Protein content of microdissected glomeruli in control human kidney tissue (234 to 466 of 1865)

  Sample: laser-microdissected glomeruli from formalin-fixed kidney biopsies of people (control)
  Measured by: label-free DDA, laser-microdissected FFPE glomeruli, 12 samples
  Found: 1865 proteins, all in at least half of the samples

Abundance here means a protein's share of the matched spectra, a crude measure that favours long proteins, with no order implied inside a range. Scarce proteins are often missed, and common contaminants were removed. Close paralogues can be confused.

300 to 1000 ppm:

| gene | protein |
| --- | --- |
| ABHD14B | Putative protein-lysine deacylase ABHD14B |
| ACADVL | Very long-chain specific acyl-CoA dehydrogenase, mitochondrial |
| ACTR1A | Alpha-centractin |
| ADD1/ADD2 | Alpha-adducin |
| ADD3 | Gamma-adducin |
| ADH5 | Alcohol dehydrogenase class-3 |
| AK3 | GTP:AMP phosphotransferase AK3, mitochondrial |
| AKAP12 | A-kinase anchor protein 12 |
| ALDH4A1 | Delta-1-pyrroline-5-carboxylate dehydrogenase, mitochondrial |
| ALDH6A1 | Methylmalonate-semialdehyde/malonate-semialdehyde dehydrogenase [acylating], mitochondrial |
| ALDH7A1 | Alpha-aminoadipic semialdehyde dehydrogenase |
| ALDH9A1 | 4-trimethylaminobutyraldehyde dehydrogenase |
| ANXA11 | Annexin A11 |
| ANXA4 | Annexin A4 |
| ANXA7 | Annexin A7 |
| APCS | Serum amyloid P-component |
| APOB | Apolipoprotein B-100 |
| ARF3/ARF1 | ADP-ribosylation factor 3 |
| ARHGDIA | Rho GDP-dissociation inhibitor 1 |
| ARPC1B | Actin-related protein 2/3 complex subunit 1B |
| ATIC | Bifunctional purine biosynthesis protein ATIC |
| ATP2A1/ATP2A2 | Sarcoplasmic/endoplasmic reticulum calcium ATPase 1 |
| ATP6V1A | V-type proton ATPase catalytic subunit A |
| AXIN1/MACF1 | Axin-1 |
| BHMT | Betaine--homocysteine S-methyltransferase 1 |
| BLVRB | Flavin reductase (NADPH) |
| C5 | Complement C5 |
| CA1 | Carbonic anhydrase 1 |
| CA2 | Carbonic anhydrase 2 |
| CAPN1 | Calpain-1 catalytic subunit |
| CAPZA2 | F-actin-capping protein subunit alpha-2 |
| CBR1 | Carbonyl reductase [NADPH] 1 |
| CCT2 | T-complex protein 1 subunit beta |
| CCT3 | T-complex protein 1 subunit gamma |
| CCT4 | T-complex protein 1 subunit delta |
| CCT5 | T-complex protein 1 subunit epsilon |
| CCT6A | T-complex protein 1 subunit zeta |
| CCT7 | T-complex protein 1 subunit eta |
| CCT8 | T-complex protein 1 subunit theta |
| CD2AP | CD2-associated protein |
| CKB | Creatine kinase B-type |
| CLIC1 | Chloride intracellular channel protein 1 |
| CLIC4 | Chloride intracellular channel protein 4 |
| CNN3 | Calponin-3 |
| COL4A5 | Collagen alpha-5(IV) chain |
| COPA | Coatomer subunit alpha |
| CORO1B | Coronin-1B |
| CORO2B | Coronin-2B |
| CP | Ceruloplasmin |
| CR1/CR1L | Complement receptor type 1 |
| CRIP2 | Cysteine-rich protein 2 |
| CRYAB | Alpha-crystallin B chain |
| CTNND1 | Catenin delta-1 |
| CYB5R3 | NADH-cytochrome b5 reductase 3 |
| DAG1 | Dystroglycan 1 |
| DARS1 | Aspartate--tRNA ligase, cytoplasmic |
| DBNL | Drebrin-like protein |
| DCTN1 | Dynactin subunit 1 |
| DCTN2 | Dynactin subunit 2 |
| DDAH2 | Putative hydrolase DDAH2 |
| DDN | Dendrin |
| DDX1 | ATP-dependent RNA helicase DDX1 |
| DDX39A/DDX39B | ATP-dependent RNA helicase DDX39A |
| DDX3X/DDX3Y/DDX4 | ATP-dependent RNA helicase DDX3X |
| DLD | Dihydrolipoyl dehydrogenase, mitochondrial |
| DNM2/DNM1/DNM3 | Dynamin-2 |
| DSTN | Destrin |
| ECHS1 | Enoyl-CoA hydratase, mitochondrial |
| EEF1D | Elongation factor 1-delta |
| EEF1G | Elongation factor 1-gamma |
| EHD4 | EH domain-containing protein 4 |
| EIF4A1 | Eukaryotic initiation factor 4A-I |
| EIF5A/EIF5AL1/EIF5A2 | Eukaryotic translation initiation factor 5A-1 |
| EPB41L2 | Band 4.1-like protein 2 |
| ESD | S-formylglutathione hydrolase |
| FBLIM1 | Filamin-binding LIM protein 1 |
| FBP1 | Fructose-1,6-bisphosphatase 1 |
| FHL1 | Four and a half LIM domains protein 1 |
| GATM | Glycine amidinotransferase, mitochondrial |
| GDI1 | Rab GDP dissociation inhibitor alpha |
| GNB1 | Guanine nucleotide-binding protein G(I)/G(S)/G(T) subunit beta-1 |
| GPD1 | Glycerol-3-phosphate dehydrogenase [NAD(+)], cytoplasmic |
| GRHPR | Glyoxylate reductase/hydroxypyruvate reductase |
| GSTA1 | Glutathione S-transferase A1 |
| H1-0 | Histone H1.0 |
| H1-4/H1-6/H1-1 | Histone H1.4 |
| H3-3A | Histone H3.3 |
| HADHB | Trifunctional enzyme subunit beta, mitochondrial |
| HLA-A/HLA-F | HLA class I histocompatibility antigen, A alpha chain |
| HLA-B | HLA class I histocompatibility antigen, B alpha chain |
| HMGB1P1/HMGB1 | High mobility group protein B1-like 1 |
| HNRNPCL2/HNRNPCL3/HNRNPCL1/… | Heterogeneous nuclear ribonucleoprotein C-like 2 |
| HNRNPH1 | Heterogeneous nuclear ribonucleoprotein H |
| HNRNPL | Heterogeneous nuclear ribonucleoprotein L |
| HNRNPR | Heterogeneous nuclear ribonucleoprotein R |
| HP1BP3 | Heterochromatin protein 1-binding protein 3 |
| HPX | Hemopexin |
| HSD17B10 | 3-hydroxyacyl-CoA dehydrogenase type-2 |
| HSD17B4 | Peroxisomal multifunctional enzyme type 2 |
| HSPA12B | Heat shock 70 kDa protein 12B |
| HSPA4 | Heat shock 70 kDa protein 4 |
| HYOU1 | Hypoxia up-regulated protein 1 |
| ICAM1 | Intercellular adhesion molecule 1 |
| IDH1 | Isocitrate dehydrogenase [NADP] cytoplasmic |
| IDH2 | Isocitrate dehydrogenase [NADP], mitochondrial |
| IGHG3 | Immunoglobulin heavy constant gamma 3 |
| IGKC | Immunoglobulin kappa constant |
| IGLV2-18/IGLL5/IGLV2-11/… | Immunoglobulin lambda variable 2-18 |
| ILF3 | Interleukin enhancer-binding factor 3 |
| ISYNA1 | Inositol-3-phosphate synthase 1 |
| ITGA1 | Integrin alpha-1 |
| ITGA8 | Integrin alpha-8 |
| ITIH5 | Inter-alpha-trypsin inhibitor heavy chain H5 |
| KANK4/KANK2 | KN motif and ankyrin repeat domain-containing protein 4 |
| KIF5C/KIF5B/KIF5A | Kinesin heavy chain isoform 5C |
| KPNB1 | Importin subunit beta-1 |
| KRT8 | Keratin, type II cytoskeletal 8 |
| KTN1 | Kinectin |
| LANCL1 | Glutathione S-transferase LANCL1 |
| LAP3 | Cytosol aminopeptidase |
| LASP1 | LIM and SH3 domain protein 1 |
| LGALS3BP | Galectin-3-binding protein |
| LIMS2 | LIM and senescent cell antigen-like-containing domain protein 2 |
| LTF | Lactotransferrin |
| MAP1B/MAP1A | Microtubule-associated protein 1B |
| MAPK1 | Mitogen-activated protein kinase 1 |
| MAPRE1 | Microtubule-associated protein RP/EB family member 1 |
| MATR3 | Matrin-3 |
| MDH1 | Malate dehydrogenase, cytoplasmic |
| MECP2 | Methyl-CpG-binding protein 2 |
| MPRIP | Myosin phosphatase Rho-interacting protein |
| MYOF | Myoferlin |
| NCKAP1L/NCKAP1 | Nck-associated protein 1-like |
| NDRG1 | Protein NDRG1 |
| NHERF1 | Na(+)/H(+) exchange regulatory cofactor NHE-RF1 |
| NIN/RRBP1 | Ninein |
| NME2P1/NME2 | Putative nucleoside diphosphate kinase |
| NONO | Non-POU domain-containing octamer-binding protein |
| NPEPPSL1/NPEPPS | Puromycin-sensitive aminopeptidase-like protein |
| NPM1 | Nucleophosmin |
| NQO1 | NAD(P)H dehydrogenase [quinone] 1 |
| NUCB1 | Nucleobindin-1 |
| NUMA1/MYO5B | Nuclear mitotic apparatus protein 1 |
| OGDH/OGDHL | 2-oxoglutarate dehydrogenase complex component E1 |
| PABPC1/PABPC4/PABPC1L/… | Polyadenylate-binding protein 1 |
| PALS1 | Protein PALS1 |
| PARD3B | Partitioning defective 3 homolog B |
| PCBP1 | Poly(rC)-binding protein 1 |
| PCK2 | Phosphoenolpyruvate carboxykinase [GTP], mitochondrial |
| PDE2A/ACO1 | cGMP-dependent 3',5'-cyclic phosphodiesterase |
| PDIA4 | Protein disulfide-isomerase A4 |
| PDIA6 | Protein disulfide-isomerase A6 |
| PDLIM1 | PDZ and LIM domain protein 1 |
| PDLIM7 | PDZ and LIM domain protein 7 |
| PECAM1 | Platelet endothelial cell adhesion molecule |
| PFKL | ATP-dependent 6-phosphofructokinase, liver type |
| PGD | 6-phosphogluconate dehydrogenase, decarboxylating |
| PGM2 | Phosphopentomutase |
| PHB1 | Prohibitin 1 |
| PHB2 | Prohibitin-2 |
| PLCG2/PIK3R1 | 1-phosphatidylinositol 4,5-bisphosphate phosphodiesterase gamma-2 |
| PLG/PLGLB1/PLGLA | Plasminogen |
| PODXL | Podocalyxin |
| PPP1CB | Serine/threonine-protein phosphatase PP1-beta catalytic subunit |
| PRKAR2A | cAMP-dependent protein kinase type II-alpha regulatory subunit |
| PSME1 | Proteasome activator complex subunit 1 |
| PTPRB/PTPRO | Receptor-type tyrosine-protein phosphatase beta |
| RAB11A/RAB11B | Ras-related protein Rab-11A |
| RAB15/RAB1A | Ras-related protein Rab-15 |
| RAB5C | Ras-related protein Rab-5C |
| RAB7A | Ras-related protein Rab-7a |
| RAC2/RAC3/RAC1 | Ras-related C3 botulinum toxin substrate 2 |
| RACK1 | Small ribosomal subunit protein RACK1 |
| RAN | GTP-binding nuclear protein Ran |
| RBMXL2/RBMX/RCOR2/… | RNA-binding motif protein, X-linked-like-2 |
| RHOA | Transforming protein RhoA |
| RHOQ/CDC42/RHOJ | Rho-related GTP-binding protein RhoQ |
| RPL3/RPL3L | Large ribosomal subunit protein uL3 |
| RPL4 | Large ribosomal subunit protein uL4 |
| RPL6 | Large ribosomal subunit protein eL6 |
| RPL7 | Large ribosomal subunit protein uL30 |
| RPLP0/RPLP0P6 | Large ribosomal subunit protein uL10 |
| RPS12 | Small ribosomal subunit protein eS12 |
| RPS3 | Small ribosomal subunit protein uS3 |
| RPS3A | Small ribosomal subunit protein eS1 |
| RPS4X | Small ribosomal subunit protein eS4, X isoform |
| RPSA2/RPSA | Small ribosomal subunit protein uS2B |
| RTCB | RNA-splicing ligase RtcB homolog |
| RTN4 | Reticulon-4 |
| S100A6 | Protein S100-A6 |
| S100A9 | Protein S100-A9 |
| SDHA | Succinate dehydrogenase [ubiquinone] flavoprotein subunit, mitochondrial |
| SEPTIN9 | Septin-9 |
| SERPINA1/SERPINA2 | Alpha-1-antitrypsin |
| SERPINB6 | Serpin B6 |
| SERPINB9 | Serpin B9 |
| SERPINC1 | Antithrombin-III |
| SERPINF1 | Pigment epithelium-derived factor |
| SERPINH1 | Serpin H1 |
| SERPINI2/SERPINB1 | Serpin I2 |
| SLC25A5/SLC25A31 | ADP/ATP translocase 2 |
| SLC44A2 | Choline transporter-like protein 2 |
| SLC4A1 | Band 3 anion transport protein |
| SNAP91/PICALM | Clathrin coat assembly protein AP180 |
| SND1 | Staphylococcal nuclease domain-containing protein 1 |
| SORBS2 | Sorbin and SH3 domain-containing protein 2 |
| SQOR | Sulfide:quinone oxidoreductase, mitochondrial |
| STK10/SLK | Serine/threonine-protein kinase 10 |
| STOM | Stomatin |
| SUN2 | SUN domain-containing protein 2 |
| SYNPO2 | Synaptopodin-2 |
| TALDO1 | Transaldolase |
| TCP1 | T-complex protein 1 subunit alpha |
| TGFB1I1 | Transforming growth factor beta-1-induced transcript 1 protein |
| TMOD3 | Tropomodulin-3 |
| TMPO | Lamina-associated polypeptide 2, isoform alpha |
| TMSB4X | Thymosin beta-4 |
| TNKS1BP1 | 182 kDa tankyrase-1-binding protein |
| TOM1L2 | TOM1-like protein 2 |
| TPPP3 | Tubulin polymerization-promoting protein family member 3 |
| TRIM28 | Transcription intermediary factor 1-beta |
| TTR | Transthyretin |
| TUBB2A | Tubulin beta-2A chain |
| TUFM | Elongation factor Tu, mitochondrial |
| UQCRC1 | Cytochrome b-c1 complex subunit 1, mitochondrial |
| USO1 | General vesicular transport factor p115 |
| VAT1 | Synaptic vesicle membrane protein VAT-1 homolog |
| VPS35 | Vacuolar protein sorting-associated protein 35 |
| VWA1 | von Willebrand factor A domain-containing protein 1 |
| WARS1 | Tryptophan--tRNA ligase, cytoplasmic |
| YWHAB | 14-3-3 protein beta/alpha |
| YWHAG | 14-3-3 protein gamma |
| YWHAQ | 14-3-3 protein theta |